**Cyclin-dependent kinase 12 (Cdk12), Drosophila melanogaster**

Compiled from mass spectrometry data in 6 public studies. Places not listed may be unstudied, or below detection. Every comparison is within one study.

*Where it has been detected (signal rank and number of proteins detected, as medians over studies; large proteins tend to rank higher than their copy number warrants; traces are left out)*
- larva | rank 1000 of 5000 (1 study)
- prepupa | rank 1200 of 6900 (1 study)
- S2R+ cells | rank 2000 of 4200 (1 study)

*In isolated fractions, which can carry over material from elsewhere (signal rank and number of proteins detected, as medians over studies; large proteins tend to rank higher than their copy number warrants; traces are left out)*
- embryo, nucleus | rank 660 of 3600 (1 study)
- L2-4 cells, final pellet | rank 870 of 3300 (1 study)

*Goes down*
- dissected guts of adult female Drosophila melanogaster; P. entomophila infection (16 h) vs uninfected: 1.9-fold (n=5)

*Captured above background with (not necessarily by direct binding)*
- oligo-dT polyA+ RNA pull-downs from Drosophila S2 cells; UV crosslinked vs non-crosslinked: 7.8-fold (n=3)
- oligo-dT polyA+ RNA pull-downs from Drosophila S2 cells; formaldehyde crosslinked vs non-crosslinked: 12-fold (n=3)